**HSBP1 – Heat shock factor-binding protein 1, Sus scrofa [A0A287BMT8]**

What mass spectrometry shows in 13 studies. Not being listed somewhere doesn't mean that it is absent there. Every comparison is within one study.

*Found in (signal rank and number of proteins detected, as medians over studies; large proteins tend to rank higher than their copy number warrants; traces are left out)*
  caudate nucleus [rank 1300 of 5100 (1 study)]
  liver [rank 1600 of 5600 (1 study)]
  sperm [rank 880 of 1800 (1 study)]
  fermented sausage (Sus scrofa with Lactococcus lactis) [rank 1000 of 1900 (1 study)]
  pancreatic ductal organoids [rank 2500 of 8300 (1 study)]
  sperm [rank 1100 of 1700 (1 study)]
  lung lower lobe [rank 1600 of 3200 (1 study)]
  cerebral cortex [rank 1900 of 4600 (1 study)]
  lung upper lobe [rank 1600 of 2900 (1 study)]
  lung [rank 2000 of 4600 (1 study)]
  anterior pituitary cells [rank 2500 of 6400 (1 study)]
  heart left ventricle [rank 2200 of 3500 (1 study)]
  pancreas [rank 3200 of 6900 (1 study)]
  endometrium [rank 3000 of 5100 (1 study)]
  longissimus dorsi muscle [rank 3100 of 5100 (1 study)]